Staphylococcus aureus atpD – ATP synthase subunit beta

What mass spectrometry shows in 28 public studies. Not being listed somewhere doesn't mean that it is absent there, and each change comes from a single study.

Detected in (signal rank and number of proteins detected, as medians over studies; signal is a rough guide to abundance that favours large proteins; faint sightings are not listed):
cultured cells  no. 47 of 1300 (22 studies, middle half 28 to 79)

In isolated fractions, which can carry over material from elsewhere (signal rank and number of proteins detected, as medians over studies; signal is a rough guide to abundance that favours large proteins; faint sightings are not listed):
cultured cells, insoluble fraction  no. 19 of 600 (1 study)
cultured cells, cytoplasm  no. 61 of 730 (1 study)
cultured cells, cell surface  no. 110 of 660 (2 studies, 74 to 140)
cultured cells, culture medium  no. 140 of 590 (3 studies, 90 to 140)

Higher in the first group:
Stk1 (pknB) disruption vs control sdrE disruption, in Staphylococcus aureus USA300 JE2 transposon mutants grown overnight in Todd Hewitt broth: 1.8x (n=4)
growth on bovine serum vs growth on BHI, in Staphylococcus aureus JE2 (MRSA) cultures grown on agar: 1.7x (n=5)
TiO2 nanotube surface vs plain 3D-printed titanium surface, in Staphylococcus aureus NCTC 8325 bacteria adhered to 3D-printed Ti-6Al-4V ELI surfaces for 8 h: 2.3x (n=3)

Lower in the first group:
crizotinib (0.5x MIC, 1 h) vs untreated, in S. aureus Newman cultured in TSB: 1.6x (n=3)
crizotinib (0.5x MIC, 2 h) vs untreated, in S. aureus Newman cultured in TSB: 1.7x (n=3)
6 h vs 3 h of growth, in secreted proteins from Staphylococcus aureus USA300 LAC cultures grown in TSB: 1.9x (n=4)
16 h vs 3 h of growth, in secreted proteins from Staphylococcus aureus USA300 LAC cultures grown in TSB: 1.9x (n=4)
SS1045B (0.5 uM, 18 h) vs DMSO vehicle, in culture supernatant (secretome) of methicillin-resistant Staphylococcus aureus MRSA-1369 grown in chemically defined medium: 1.5x (n=3)
cefazolin (16 µg/mL) vs untreated, in Staphylococcus aureus USA300 JE2 cultures in BHI broth: 1.6x (n=3)
growth in milk vs growth on bovine serum, in Staphylococcus aureus JE2 (MRSA) cultures grown on agar: 1.7x (n=5)